SPCC584.01c Probable sulfite reductase [NADPH] flavoprotein component, Schizosaccharomyces pombe

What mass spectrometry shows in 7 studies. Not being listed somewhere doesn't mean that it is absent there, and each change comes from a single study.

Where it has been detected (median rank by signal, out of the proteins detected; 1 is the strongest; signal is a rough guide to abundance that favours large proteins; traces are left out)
cultured cells [rank 220 of 1800 (4 studies, 140 to 360)]

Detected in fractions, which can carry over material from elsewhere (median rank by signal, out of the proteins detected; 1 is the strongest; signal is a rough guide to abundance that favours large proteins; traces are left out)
cultured cells, culture medium [rank 410 of 2800 (1 study)]

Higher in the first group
culture medium of Schizosaccharomyces pombe cells grown in defined synthetic medium for 12 h; phosphate starvation for 12 h vs phosphate-replete medium: 2.5-fold (n=3)

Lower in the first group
fission yeast p41-nmt1:slp1 cells grown in EMM; thiamine (5 h, slp1 repression) vs 0 h: 1.5-fold (n=4)
fission yeast p41-nmt1:slp1 cells grown in EMM; thiamine (6 h, slp1 repression) vs 0 h: 1.6-fold (n=4)
Schizosaccharomyces pombe whole-cell lysates; phosphate-free medium for 8 h vs before starvation: 1.3-fold
Schizosaccharomyces pombe whole-cell lysates; phosphate-free medium for 12 h vs before starvation: 1.5-fold
Schizosaccharomyces pombe whole-cell lysates; phosphate-free medium for 24 h vs before starvation: 1.6-fold

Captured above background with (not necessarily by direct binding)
anti-GFP pull-downs from Schizosaccharomyces pombe cells; Epe1-GFP pull-down vs untagged control: 2.1-fold (n=3)
anti-GFP pull-downs from Schizosaccharomyces pombe cells; Epe1ΔN150-GFP pull-down vs untagged control: 2.7-fold (n=3)